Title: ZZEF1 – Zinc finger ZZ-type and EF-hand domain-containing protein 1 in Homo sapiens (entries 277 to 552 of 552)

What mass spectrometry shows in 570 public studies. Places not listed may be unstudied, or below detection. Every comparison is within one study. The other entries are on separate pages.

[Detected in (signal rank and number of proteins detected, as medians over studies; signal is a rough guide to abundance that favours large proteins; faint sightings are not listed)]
* iPSC-derived astrocytes  no. 3500 of 6800 (4 studies, 2900 to 4000)
* trophoblast stem cells  no. 2800 of 4400 (1 study)
* BJ-5ta cells  no. 3400 of 6400 (1 study)
* Ewing sarcoma xenograft tumors (Homo sapiens with Mus musculus)  no. 3200 of 5600 (1 study)
* HEK293T cells  no. 3500 of 6700 (24 studies, middle half 2300 to 4100)
* SW620 cells  no. 3500 of 6800 (3 studies, 2600 to 3800)
* T-REx-293 cells  no. 3600 of 7100 (2 studies, 3500 to 3600)
* Hs 578T cells  no. 3200 of 5600 (2 studies, 3000 to 3500)
* Huh7 cells (Homo sapiens with MERS coronavirus)  no. 3500 of 6900 (1 study)
* thoracic aorta  no. 3500 of 6800 (1 study)
* A2780 cells  no. 3700 of 7600 (2 studies, 2800 to 4700)
* patient-derived tumoroids  no. 3500 of 6600 (1 study)
* MDA-MB-231 cells  no. 3500 of 6600 (11 studies, middle half 2700 to 4400)
* HMC3 cells  no. 3900 of 8200 (1 study)
* AsPC-1 cells  no. 3600 of 6700 (1 study)
* LNCaP AI cells  no. 3600 of 6700 (1 study)
* HEK293 cells  no. 3700 of 7100 (22 studies, middle half 3000 to 4100)
* monocytes  no. 2700 of 3900 (1 study)
* PL-21 cells  no. 3300 of 5700 (1 study)
* DKFZ-BT40 cells  no. 3300 of 5600 (1 study)
* coronary artery smooth muscle cells  no. 2800 of 4000 (1 study)
* naive pluripotent stem cells  no. 2900 of 4300 (1 study)
* Huh7 cells (Homo sapiens with Severe acute respiratory syndrome coronavirus 2)  no. 3800 of 7600 (1 study)
* iPSC-derived astrocytes (Homo sapiens with JC polyomavirus)  no. 3800 of 7600 (1 study)
* skull bone marrow  no. 2900 of 4300 (1 study)
* vertebra  no. 3300 of 5700 (1 study)
* substantia nigra  no. 3200 of 5200 (1 study)
* pancreatic stellate cells  no. 2900 of 4200 (1 study)
* Kasumi-1 cells  no. 3100 of 5000 (2 studies, 2600 to 3700)
* SK-N-BE(2) cells (Homo sapiens with Human alphaherpesvirus 3)  no. 3300 of 5600 (1 study)
* MCF-7 cells  no. 3700 of 7000 (14 studies, middle half 2200 to 4200)
* iPSC-derived cortical neurons  no. 3000 of 4600 (1 study)
* PC-3 cells  no. 3800 of 7200 (6 studies, 1400 to 4800)
* cultured cancer cells  no. 4100 of 8300 (1 study)
* craniopharyngioma  no. 3300 of 5300 (1 study)
* SK-N-BE(2) cells  no. 3400 of 5600 (1 study)
* Calu-3 cells (Homo sapiens with Severe acute respiratory syndrome coronavirus 2)  no. 3900 of 7400 (2 studies, 3200 to 4600)
* TIG-3 cells  no. 3700 of 6700 (1 study)
* induced pluripotent stem cells  no. 4100 of 8000 (5 studies, 3500 to 6000)
* lymphoma cell lines  no. 4300 of 9100 (1 study)
* MDA-MB-468 cells  no. 3700 of 6700 (3 studies, 2500 to 4500)
* MEG-01 cells  no. 3900 of 7400 (1 study)
* dermal lymphatic endothelial cells  no. 3100 of 4600 (1 study)
* QBI-293 cells  no. 3800 of 7000 (1 study)
* granulosa cells  no. 3100 of 4600 (1 study)
* DKFZ-BT66 cells  no. 3500 of 5700 (1 study)
* RS4;11 cells  no. 3500 of 5800 (1 study)
* frontal cortex  no. 3300 of 5100 (2 studies, 2100 to 4500)
* HEK293A cells  no. 3100 of 4400 (1 study)
* skull  no. 3300 of 5100 (1 study)
* PANC-1 cells  no. 3900 of 7200 (4 studies, 2300 to 4900)
* Mono-Mac-6 cells  no. 3600 of 6000 (1 study)
* MM6 cells  no. 3600 of 5900 (1 study)
* 293T cells (Homo sapiens with Severe acute respiratory syndrome coronavirus 2)  no. 4000 of 7600 (1 study)
* peripheral blood leukemia cells  no. 3500 of 5600 (3 studies, 2900 to 3500)
* MCF10A cells  no. 4000 of 7300 (4 studies, 2100 to 4500)
* tonsil  no. 3300 of 5000 (1 study)
* pelvis  no. 3500 of 5400 (1 study)
* NCI-H660 cells  no. 4600 of 9500 (1 study)
* ME-1 cells  no. 3600 of 5800 (1 study)
* KM12C cells  no. 3900 of 6800 (1 study)
* SIG-M5 cells  no. 3600 of 5800 (1 study)
* 293T cells  no. 4100 of 7600 (1 study)
* microglia  no. 4000 of 7200 (1 study)
* HPAC cells  no. 3700 of 6100 (1 study)
* hepatocytes  no. 3400 of 5100 (1 study)
* HT-29 cells  no. 4600 of 9100 (3 studies, 2600 to 5400)
* SD-1 cells  no. 3600 of 5700 (1 study)
* U2OS cells  no. 4200 of 7700 (6 studies, 2100 to 5000)
* breast  no. 3900 of 6600 (2 studies, 3600 to 4200)
* head and neck squamous cell carcinoma tumor  no. 4600 of 9200 (1 study)
* synovial fibroblasts  no. 3800 of 6000 (1 study)
* brain microvascular endothelial cells  no. 4000 of 6500 (2 studies, 3700 to 4200)
* Caco-2 cells (Homo sapiens with Severe acute respiratory syndrome coronavirus 2)  no. 3900 of 6300 (2 studies, 3000 to 4700)
* ovarian tumor  no. 4200 of 7300 (3 studies, 3400 to 4700)
* pancreatic islets  no. 4100 of 6900 (1 study)
* exocrine pancreas  no. 3700 of 5800 (2 studies, 3400 to 4100)
* EA.hy926 cells  no. 4400 of 7900 (2 studies, 4200 to 4500)
* 2-cell embryo  no. 3900 of 6100 (1 study)
* hippocampal graft (Homo sapiens with Mus musculus)  no. 4300 of 7600 (1 study)
* KM12 cells  no. 3700 of 5500 (2 studies, 2900 to 4400)
* SW480 cells  no. 4500 of 8200 (4 studies, 2800 to 5000)
* peripheral blood AML blasts  no. 3700 of 5500 (1 study)
* myocardium  no. 3900 of 6000 (1 study)
* jejunal enteroids  no. 4100 of 6700 (1 study)
* gastric cancer cell lines  no. 4400 of 7500 (1 study)
* LNCaP cells  no. 4000 of 6300 (5 studies, 1200 to 4400)
* iPSC-derived dopaminergic neurons  no. 4700 of 8800 (1 study)
* left atrium  no. 3700 of 5300 (1 study)
* iPSC-derived endothelial cells  no. 4200 of 6700 (1 study)
* leukemic stem/progenitor cells  no. 4500 of 7800 (1 study)
* NCI-H1975 cells  no. 4600 of 7900 (1 study)
* SW1463 cells  no. 4800 of 8600 (1 study)
* U-87 MG cells  no. 4600 of 7900 (2 studies, 3500 to 5700)
* stem cell-derived cerebral organoids  no. 3900 of 5600 (1 study)
* mobilized peripheral blood CD34+ cells  no. 4700 of 8300 (1 study)
* blastocyst  no. 3900 of 5800 (1 study)
* prostate cancer organoids  no. 4400 of 7100 (1 study)
* liver metastasis  no. 4400 of 7000 (1 study)
* UT-7 cells  no. 4100 of 5900 (1 study)
* prostate cancer cells  no. 4900 of 8400 (2 studies, 3900 to 6000)
* Calu-3 cells  no. 4700 of 7400 (1 study)
* MFM223 and MDA-MB-231 cells  no. 4500 of 6900 (1 study)
* HepG2 cells  no. 4900 of 7800 (9 studies, middle half 3500 to 5200)
* Hep3B2.1-7 cells  no. 4400 of 6600 (1 study)
* skin organoid epidermis  no. 4700 of 7100 (1 study)
* iPSC-derived cardiomyocytes  no. 4500 of 6500 (1 study)
* KM12SM cells  no. 4600 of 6700 (1 study)
* DAOY cells  no. 4700 of 7000 (1 study)
* SNU-423 cells  no. 4600 of 6600 (1 study)
* PSN1 cells  no. 5400 of 8900 (1 study)
* BLM cells  no. 5200 of 7700 (1 study)
* mammary xenograft tumor (Homo sapiens with Mus musculus)  no. 5400 of 8100 (1 study)
* SK-MEL-147 cells  no. 5600 of 8000 (1 study)
* Merkel cell carcinoma xenograft tumor (Homo sapiens with Mus musculus)  no. 6400 of 11000 (1 study)
* LPS141 cells  no. 5700 of 8200 (1 study)
* trophectoderm-like cells  no. 5800 of 8600 (1 study)

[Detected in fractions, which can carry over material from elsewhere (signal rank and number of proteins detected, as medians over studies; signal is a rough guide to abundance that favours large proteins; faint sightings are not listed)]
* K562 cells, SMA-resistant membranes  no. 150 of 710 (1 study)
* kidney organoids, extracellular matrix  no. 520 of 3500 (1 study)
* metastatic melanoma tissue, extracellular vesicles  no. 760 of 6000 (1 study)
* breast fibroblasts, extracellular vesicles  no. 440 of 1900 (1 study)
* fibroblasts, cytosol (Homo sapiens with Murine respirovirus)  no. 810 of 5900 (1 study)
* fibroblasts, cytosol  no. 840 of 6100 (1 study)
* A549 cells, late endosomes (Homo sapiens with Influenza A virus)  no. 980 of 7200 (1 study)
* A549 cells, early endosomes (Homo sapiens with Influenza A virus)  no. 1200 of 7400 (1 study)
* retinal pigment epithelium, mitochondria-enriched fraction  no. 1100 of 4100 (1 study)
* HEK293T cells, microsomes  no. 1700 of 6400 (1 study)

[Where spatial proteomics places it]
* cytosol, including cytoskeleton  HCC827 cells, MCF7 cells, NCI-H322 cells, U251 cells
* cytosol  NCI-H1975 cells, NCI-H2009 cells, NCI-H727 cells, HEK293 cells

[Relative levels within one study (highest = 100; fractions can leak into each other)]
* HCC1419 cells 100, MDA-MB-157 cells 77, MCF7 cells 70, BT-20 cells 69, down to HCC38 cells 41
* Kupffer cells 100, liver sinusoidal endothelial cells 95, hepatic stellate cells 30, hepatocytes 19
* OCI-AML2 cells 100, OCI-AML3 cells 87, MV4-11 cells 81, ML-2 cells 78, down to PLB-985 cells 10
* TALL-104 cells 100, COG-LL-394h cells 94, Kasumi-10 cells 78, COG-LL-355h cells 75, down to NALL-1 cells 44
* COR-L24 cells 100, TT cells 79, KYSE-270 cells 7, SU.86.86 cells 1
* HUVEC 100, iPSC-derived endothelial cells 67, induced pluripotent stem cells 29
* HEK293T cells 100, RPE1 cells 69, HCT116 cells 48, U2OS cells 42
* MIA PaCa-2 cells 100, PANC-1 cells 51, AsPC-1 cells 26, HPAC cells 20, down to Panc 10.05 cells 1
* fractions of MDA-MB-231 cells: small extracellular vesicles 100, blebbisomes 41, large extracellular vesicles 37, motile vesicles 27

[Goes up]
* day 120 vs day 0 of differentiation, in human cerebral organoids derived from stem cells: 1.8-fold (n=4)
* differentiated cells vs stem cells, in differentiated epithelial cells of human colon organoids grown in vitro vs stem cells of human colon organoids grown in vitro: 1.8-fold (n=3)
* cortical organoids (IDMA medium) vs undifferentiated iPSCs, in 10-week cortical organoids differentiated from human induced pluripotent stem cells vs human induced pluripotent stem cells (UCLiOO017-A-1 line): 2.6-fold (n=3)
* cortical organoids (BrainPhys medium) vs undifferentiated iPSCs, in 10-week cortical organoids differentiated from human induced pluripotent stem cells vs human induced pluripotent stem cells (UCLiOO017-A-1 line): 3.2-fold (n=3)
* 14 days of differentiation (PBS) vs undifferentiated, in human neural stem cells differentiated in culture for 14 days vs human neural stem cells in culture: 2.2-fold (n=3)
* rosiglitazone vs solvent control, in adipocytes differentiated in culture from stromal vascular fraction cells of human subcutaneous adipose tissue: 1.6-fold (n=7)
* auxin-induced UPF1 depletion (24 h) vs DMSO, in human HCT116 cells with auxin-inducible degron-tagged UPF1: 1.6-fold (n=4)
* Ngn2-induced neurons (18 days) vs hiPSCs, in human hiPSC-derived Ngn2-induced neurons vs human hiPSCs: 6-fold (n=2)
* day 2 vs day 0 of neuronal differentiation, in H9 human embryonic stem cells differentiating into induced neurons by NGN2 induction: 1.6-fold (n=2)
* day 4 vs day 0 of neuronal differentiation, in H9 human embryonic stem cells differentiating into induced neurons by NGN2 induction: 1.6-fold (n=2)
* day 6 vs day 0 of neuronal differentiation, in H9 human embryonic stem cells differentiating into induced neurons by NGN2 induction: 1.6-fold (n=2)
* day 8 vs day 0 of neuronal differentiation, in H9 human embryonic stem cells differentiating into induced neurons by NGN2 induction: 1.4-fold (n=2); this study has 2 more such comparisons
* day 7 of neuronal induction vs undifferentiated iPSCs, in human iPSC-derived cells carrying doxycycline-inducible NGN2, cultured feeder-free: 3.1-fold (n=3)
* day 14 of neuronal induction vs undifferentiated iPSCs, in human iPSC-derived cells carrying doxycycline-inducible NGN2, cultured feeder-free: 3.1-fold (n=3)
* day 60 vs day 5 of maturation, cTnC D65A mutant, in human iPSC-derived cardiomyocytes: 2.7-fold (n=3)
* iPSC-derived endothelial cells (day 21) vs undifferentiated iPSCs, in human iPSC-derived endothelial cells vs human induced pluripotent stem cells: 2.2-fold (n=3)
* day 17 of differentiation vs day 0, in human induced pluripotent stem cells differentiated into keratinocytes in culture: 1.8-fold (n=5)
* day 7 of neuronal differentiation vs undifferentiated iPSCs, in human KOLF2.1J iPSCs differentiated into neurons in culture: 1.9-fold (n=5)
* day 10 of neuronal differentiation vs undifferentiated iPSCs, in human KOLF2.1J iPSCs differentiated into neurons in culture: 2.4-fold (n=5)
* day 14 of neuronal differentiation vs undifferentiated iPSCs, in human KOLF2.1J iPSCs differentiated into neurons in culture: 2.2-fold (n=5)
* day 21 of neuronal differentiation vs undifferentiated iPSCs, in human KOLF2.1J iPSCs differentiated into neurons in culture: 2.2-fold (n=5)
* day 28 of neuronal differentiation vs undifferentiated iPSCs, in human KOLF2.1J iPSCs differentiated into neurons in culture: 1.7-fold (n=5)
* apical-out suspension culture vs Matrigel culture, both in differentiation medium for 6 days, in human jejunal enteroids derived from adult stem cells: 5.5-fold (n=4)
* differentiation day 4 (96 h) vs proliferating myoblasts (day -1), in immortalized human KM155C25 skeletal muscle satellite cells: 1.4-fold (n=3)
* day 15 of differentiation vs day 0, wild type, in human LUHMES cells differentiated towards neurons in culture: 1.7-fold (n=3)
* palbociclib (7 days) vs DMSO, in serum-containing medium, in human MDA-MB-231 breast cancer cells: 1.4-fold (n=2)
* palbociclib (7 days) vs DMSO, serum-free medium for the last 24 h, in human MDA-MB-231 breast cancer cells: 1.3-fold (n=3)
* abrocitinib 4 weeks vs before treatment, lesional skin, in skin tape strips from adults with moderate-to-severe atopic dermatitis, abrocitinib arm: 1.6-fold (n=11)
* MZ1-resistant vs parental, in human SUM159 breast cancer cells: quantified only in MZ1-resistant (n=4)
* 2% DMSO vs N2B27 medium without DMSO, in human naive pluripotent stem cells differentiated in 2D culture toward trophectoderm: 1.6-fold

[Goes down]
* CR-1-31-B (10 nM, 36 h) vs DMSO, in human A375 melanoma cells: 1.7-fold (n=4)
* BRAF-inhibitor-resistant A375R vs parental A375, both DMSO-treated, in BRAF-inhibitor-resistant human A375R melanoma cells selected with PLX4032 vs human A375 melanoma cells: 1.6-fold (n=4)
* term vs second trimester gestation, in extracellular vesicles isolated from human amniotic fluid: 1.8-fold (n=6)
* EBV infection (2 days) vs uninfected, in primary B cells isolated from human peripheral blood and cultured: 1.4-fold (n=3)
* EBV infection (4 days) vs uninfected, in primary B cells isolated from human peripheral blood and cultured: 1.3-fold (n=3)
* bone marrow (immature) reticulocytes vs circulating reticulocytes, in human bone marrow reticulocytes vs human circulating reticulocytes isolated from peripheral blood: quantified only in circulating reticulocytes (n=4)
* TNFa-mix vs untreated, in human Caco-2 cells: 1.5-fold (n=6)
* primary colorectal carcinoma vs normal adjacent mucosa, in colon tissue of patients with metastatic colorectal cancer: 3.1-fold (n=4)
* colorectal cancer tumor vs adjacent normal tissue, in colon tissue from colorectal cancer patients: 2.4-fold (n=45)
* colorectal adenocarcinoma vs matched benign colonic mucosa, in colorectal adenocarcinoma tissue of colorectal cancer patients vs colonic mucosa of colorectal cancer patients: 3.2-fold (n=15)
* covalent PIN1 inhibitor CL41 vs DMSO, in cultured human cells: 1.7-fold (n=2)
* STM METTL3 inhibitor vs DMSO, in cultured human cells: 1.7-fold (n=4)
* STIL vs FOXJ1-negative epithelium, in laser-microdissected epithelial cells from human fallopian tube lesions and high-grade serous carcinoma: 1.8-fold (n=8)
* p53 signature vs FOXJ1-negative epithelium, in laser-microdissected epithelial cells from human fallopian tube lesions and high-grade serous carcinoma: 2.1-fold (n=5)
* invasive carcinoma vs FOXJ1-negative epithelium, in laser-microdissected epithelial cells from human fallopian tube lesions and high-grade serous carcinoma: 1.7-fold (n=6)
* hypoxia (1% O2, 1 week) vs normoxia (21% O2), in human HEK293 wild-type cells: 1.5-fold (n=3)
* narciclasine (24 h) vs DMSO, in human HMC3 microglial cells: 4.9-fold (n=3)
* Torin2 (24 h) vs DMSO, in human HMC3 microglial cells: 2.8-fold (n=3)
* iPSC 201B7 vs parental dermal fibroblasts, in human induced pluripotent stem cells 201B7 vs human dermal fibroblasts HDF1388 in culture: 3.2-fold (n=3)
* day 7 of differentiation vs day 0 iPSCs, in human Ff-I01 iPSCs differentiated into hepatocyte-like cells in 2D culture: 2-fold (n=3)
* day 9 of differentiation vs day 0 iPSCs, in human Ff-I01 iPSCs differentiated into hepatocyte-like cells in 2D culture: 1.8-fold (n=3)
* liver metastasis vs normal adjacent colon mucosa, in liver tissue of patients with metastatic colorectal cancer vs colon tissue of patients with metastatic colorectal cancer: 3.2-fold (n=4)
* 500 nM brequinar (7 days) vs DMSO, in human PaTu-8902 pancreatic cancer cells: 1.6-fold (n=3)
* 5 uM brequinar (7 days) vs DMSO, in human PaTu-8902 pancreatic cancer cells: 1.4-fold (n=3)
* 48 h after enzymatic dissociation vs undissociated monolayer, in human induced pluripotent stem cell-derived retinal pigment epithelium monolayers: 1.3-fold (n=3)
* differentiated vs undifferentiated, wild type, in human SH-SY5Y neuroblastoma cells: quantified only in Undiff WT (n=3)

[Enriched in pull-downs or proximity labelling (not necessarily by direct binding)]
* full-length MKLP2-GFP pull-down vs GFP alone, in GFP pull-downs from human cells: quantified only in MKLP2 full-length (n=3)
* IL-23alpha co-IP vs empty vector, both UV-irradiated, in co-immunoprecipitates from transfected human cells: 330-fold (n=3)
* RAF1-TurboID vs GFP-TurboID, both serum starved for 20 h, in streptavidin pull-downs of biotinylated proteins from human cells with doxycycline-inducible TurboID fusions: quantified only in RAF1 serum starved (n=3)
* RAF1 catalytic domain-TurboID vs GFP-TurboID, both in full medium, in streptavidin pull-downs of biotinylated proteins from human cells with doxycycline-inducible TurboID fusions: quantified only in CAT full medium (n=3)
* RAF1 catalytic domain-TurboID vs GFP-TurboID, both serum starved for 20 h, in streptavidin pull-downs of biotinylated proteins from human cells with doxycycline-inducible TurboID fusions: quantified only in CAT serum starved (n=3)
* PIH1D1 BioID vs EGFP BioID, with FBS, in streptavidin pull-downs of BioID-labelled proteins from human Flp-In T-REx 293 cells: quantified only in PIH1D1 FBS (n=3)
* RPAP3 BioID vs EGFP BioID, with FBS, in streptavidin pull-downs of BioID-labelled proteins from human Flp-In T-REx 293 cells: quantified only in RPAP3 FBS (n=3)
* E273T envelope pull-down vs control pull-down, in anti-FLAG pull-downs from human HaCaT keratinocytes expressing FLAG-tagged dengue virus envelope protein: quantified only in HaCaT E273T (n=3)
* APEX2-ULK1 vs APEX2 alone, both with non-targeting siRNA, in APEX2 proximity-labelling streptavidin pull-downs from human HEK293 Flp-In T-REx cells: 6.6-fold (n=3)
* APEX2-ULK1 vs APEX2 alone, both with FIP200 siRNA, in APEX2 proximity-labelling streptavidin pull-downs from human HEK293 Flp-In T-REx cells: 3.4-fold (n=3)
* ubiquitin pull-down vs empty beads, in Strep-Tactin pull-downs from human HEK293T cell lysate: 4.9-fold (n=3)
* Strep-tagged ubiquitin pull-down vs empty beads, in Strep-Tactin pull-downs from human HEK293T whole cell extract: 24-fold (n=3)
* EV RNA-tagged pull-down vs control, 3 h co-incubation, in RNA-binding protein pull-downs from human Jurkat T cells co-incubated with EVs from RBE cells: 15-fold (n=3)
* EV RNA-tagged pull-down vs control, 5 h co-incubation, in RNA-binding protein pull-downs from human Jurkat T cells co-incubated with EVs from RBE cells: 16-fold (n=3)
* TwinStrep-CCT3 pull-down vs mock translation, in StrepTactin pull-downs from in vitro translation reactions in rabbit reticulocyte lysate: quantified only in CCT3 bait (n=3)
* TwinStrep-CCT3 vs 3xFLAG-CCT3, StrepTactin pull-downs, in StrepTactin pull-downs from in vitro translation reactions in rabbit reticulocyte lysate: quantified only in CCT3 bait (n=3)
* APEX2-ULK1 wild type vs APEX2 alone, both tethered to mitochondria, in APEX2 proximity-labelling streptavidin pull-downs from human U2OS Flp-In T-REx cells expressing mitochondria-anchored FRB-FIS1: 4.3-fold (n=3)
* MX2-TurboID fusion vs TurboID released from MX2 (T2A control), no interferon, in streptavidin pull-downs of biotinylated proteins from human U87-MG cells expressing doxycycline-induced MX2 constructs with TurboID: 3.3-fold (n=4)
* MX2-TurboID fusion vs TurboID released from MX2 (T2A control), both infected with HSV-1, in streptavidin pull-downs of biotinylated proteins from human U87-MG cells expressing doxycycline-induced MX2 constructs with TurboID: 3.3-fold (n=4)

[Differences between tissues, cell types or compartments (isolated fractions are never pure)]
* nucleus vs cytosol, resting cells, in Homo sapiens CD4+ T cells: 4.2-fold lower (n=3)
* membrane/organelle fraction vs cytosol, resting cells, in Homo sapiens CD4+ T cells: 3.3-fold lower (n=3)
* supermeres vs extracellular vesicle pellet, 2D culture, in conditioned medium of human DiFi colorectal cancer cells: quantified only in EV pellet 2D (n=3)
* fibroblasts vs iPSCs, in Homo sapiens: 1.5-fold higher (n=3)
* immortalized HCMEC/D3 cells vs primary HBMVEC, in Homo sapiens: 1.6-fold lower (n=3)
* microsomes vs cell lysate, in human HEK293T cells expressing cleavable epitope-tagged REEP5: 1.5-fold higher (n=3)
* microsomes vs cell lysate, in human HEK293T cells expressing cleavable epitope-tagged SEC61b: 1.9-fold higher (n=3)
* HUVECs vs iPSCs, in Homo sapiens: 3.4-fold higher (n=3)
* liver sinusoidal endothelial cells vs hepatocytes, in Homo sapiens: 5-fold higher (n=3)
* MoVes vs small EVs, in extracellular vesicles from human MDA-MB-231 breast cancer cells: 3.5-fold lower (n=3)
* stroma vs tumor epithelium, in Homo sapiens: 5.3-fold higher (n=15)
* RKO cells vs iPSCs, in Homo sapiens: 1.4-fold higher (n=3)
* fibroblast-like synoviocytes vs mesenchymal stromal cells, in Homo sapiens: 2.1-fold higher (n=5)

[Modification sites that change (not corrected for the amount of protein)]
* K2087 acetylation (O43149): HDAC3 knockout with catalytically inactive HDAC3 vs wild type, in human HAP1 cells: 1.5-fold lower (n=3)
* S1463 phosphorylation (O43149): CRP-XL (10 µg/ml, 5 min) vs resting, in washed blood platelets from healthy adult volunteers: 2-fold higher (n=5)
* S1464 phosphorylation (O43149): 10% serum (10 min) vs untreated, in human DLD-1 cells: 1.8-fold higher (n=4)
* S1464 phosphorylation (O43149): 10% serum (10 min) vs untreated, in human HaCaT cells: 350-fold higher (n=4)
* S1464 phosphorylation (O43149): additional 10% serum (10 min) vs untreated, in human SU-DHL-4 cells: 110-fold lower (n=4)
* S1475 phosphorylation (O43149): 30 min anti-IgM stimulation vs unstimulated, both with DMSO solvent, in human BL-2 Burkitt lymphoma cells: 1.7-fold higher (n=2)
* S1488 phosphorylation (O43149): cisplatin for 24 h vs untreated, V5-CT45 cells, in human OVCAR5 ovarian cancer cells: 2.3-fold higher (n=4)
* S1518 phosphorylation (O43149): CRP-XL (10 µg/ml, 5 min) vs resting, in washed blood platelets from healthy adult volunteers: 2.5-fold higher (n=5)
* S1518 phosphorylation (O43149): 10% serum (10 min) vs untreated, in human BT-474 cells: 1.5-fold higher (n=4)
* S1518 phosphorylation (O43149): 10% serum (10 min) vs untreated, in human cardiac myocytes (HCM) in culture: 1.5-fold higher (n=4)
* S1518 phosphorylation (O43149): 10% serum (10 min) vs untreated, in human DLD-1 cells: 2.1-fold higher (n=4)
* S1518 phosphorylation (O43149): orthochromatic stage vs polychromatophilic stage, in FACS-sorted erythroid cells from in vitro differentiation of human CD34+ hematopoietic stem and progenitor cells: 3-fold higher (n=4)
* S1518 phosphorylation (O43149): 10% serum (10 min) vs untreated, in human HaCaT cells: 2-fold higher (n=4)
* S1518 phosphorylation (O43149): 2 µM rosiglitazone vs solvent control, in differentiated human SGBS adipocytes at day 12: 2-fold higher (n=4)
* S1518 phosphorylation (O43149): SCF (8 min) vs untreated, in human skin-derived mast cells cultured from skin: 6.5-fold higher (n=3)
* S1518 phosphorylation (O43149): SCF (30 min) vs untreated, in human skin-derived mast cells cultured from skin: 6.1-fold higher (n=3)
* S1518 phosphorylation (O43149): SCF (8 min) vs untreated, in human skin-derived mast cells cultured from foreskin tissue: 6.5-fold higher (n=3)
* S1518 phosphorylation (O43149): SCF (30 min) vs untreated, in human skin-derived mast cells cultured from foreskin tissue: 6.1-fold higher (n=3)
* S1518 phosphorylation (O43149): trametinib (1 µM, 2 h) vs DMSO, in human WM239a melanoma cells stably expressing BRAF V600E: 2.5-fold lower (n=4)
* S1537 phosphorylation (O43149): 10% serum (10 min) vs untreated, in human cardiac myocytes (HCM) in culture: 2.6-fold higher (n=4)
* S1537 phosphorylation (O43149): 10% serum (10 min) vs untreated, in human DLD-1 cells: 8-fold higher (n=4)
* S1537 phosphorylation (O43149): 10% serum (10 min) vs untreated, in human HaCaT cells: 33-fold higher (n=4)
* S1537 phosphorylation (O43149): Salmonella infection (30 min) vs uninfected, in human HCT116 cells: 2.9-fold higher (n=3)
* S1537 phosphorylation (O43149): Salmonella infection (2 h) vs uninfected, in human HCT116 cells: 2.8-fold higher (n=3)
* S1537 phosphorylation (O43149): 10% serum (10 min) vs untreated, in human ML-1 cells: 2.8-fold higher (n=4)
* S1537 and/or S1540 phosphorylation (O43149): USP7 inhibitor (2 h) vs untreated, in human retinal pigment epithelial cells: 2-fold higher (n=3)
* S1537 and/or S1540 phosphorylation (O43149): USP7 inhibitor (4 h) vs untreated, in human retinal pigment epithelial cells: 3-fold higher (n=2)
* S1537 and/or S1540 phosphorylation (O43149): okadaic acid vs untreated, in human retinal pigment epithelial cells: 3.1-fold higher (n=3)
* S1540 phosphorylation (O43149): 10% serum (10 min) vs untreated, in human cardiac myocytes (HCM) in culture: 2.6-fold higher (n=4)
* S1540 phosphorylation (O43149): 10% serum (10 min) vs untreated, in human DLD-1 cells: 8-fold higher (n=4)
* S1540 phosphorylation (O43149): 10% serum (10 min) vs untreated, in human HaCaT cells: 46-fold higher (n=4)
* S1540 phosphorylation (O43149): Salmonella infection (30 min) vs uninfected, in human HCT116 cells: 2.9-fold higher (n=3)
* S1540 phosphorylation (O43149): Salmonella infection (2 h) vs uninfected, in human HCT116 cells: 3-fold higher (n=3)
* S1540 phosphorylation (O43149): 10% serum (10 min) vs untreated, in human ML-1 cells: 2.8-fold higher (n=4)
* S1540 phosphorylation (O43149): kinase-dead DYRK1A(K188R)-SFB vs wild-type DYRK1A-SFB overexpression, in human RPE-1 retinal pigment epithelial cells: 3.1-fold lower (n=4)
* S1540 phosphorylation (O43149): LB-100 (4 µM, 12 h) vs untreated, in human SW-480 colorectal adenocarcinoma cells: 1.8-fold higher (n=4)
* S240 phosphorylation (O43149): CRP-XL (10 µg/ml, 5 min) vs resting, in washed blood platelets from healthy adult volunteers: 1.3-fold lower (n=5)
* S240 phosphorylation (O43149): 8 days vs 0 min of differentiation, in human pluripotent stem cells differentiating into cerebral organoids: 1.3-fold lower (n=4)
* S2443 phosphorylation (O43149): 2 µM rosiglitazone vs solvent control, in differentiated human SGBS adipocytes at day 12: 1.9-fold higher (n=4)
* S2444 phosphorylation (O43149): 30 min anti-IgM stimulation vs unstimulated, both with DMSO solvent, in human BL-2 Burkitt lymphoma cells: 1.3-fold higher (n=2)
* S2444 phosphorylation (O43149): Salmonella infection (30 min) vs uninfected, in human HCT116 cells: 1.8-fold lower (n=3)
* S2444 phosphorylation (O43149): kinase-dead DYRK1A(K188R)-SFB vs wild-type DYRK1A-SFB overexpression, in human RPE-1 retinal pigment epithelial cells: 1.5-fold higher (n=4)
* S2526 phosphorylation (O43149): CRP-XL (10 µg/ml, 5 min) vs resting, in washed blood platelets from healthy adult volunteers: 3.6-fold higher (n=5)
* S981 phosphorylation (O43149): USP7 inhibitor (2 h) vs untreated, in human retinal pigment epithelial cells: 1.5-fold lower (n=3)
* S981 phosphorylation (O43149): USP7 inhibitor (4 h) vs untreated, in human retinal pigment epithelial cells: 2.9-fold lower (n=2)
* S981 phosphorylation (O43149): okadaic acid vs untreated, in human retinal pigment epithelial cells: 1.5-fold lower (n=3)
* S984 phosphorylation (O43149): USP7 inhibitor (4 h) vs untreated, in human retinal pigment epithelial cells: 2.1-fold lower (n=2)
* T1521 phosphorylation (O43149): 10% serum (10 min) vs untreated, in human cardiac myocytes (HCM) in culture: 190-fold higher (n=4)
* T1521 phosphorylation (O43149): cisplatin for 24 h vs untreated, V5-CT45 cells, in human OVCAR5 ovarian cancer cells: 1.8-fold higher (n=4)
* T1529 phosphorylation (O43149): CRP-XL (10 µg/ml, 5 min) vs resting, in washed blood platelets from healthy adult volunteers: 1.4-fold higher (n=5)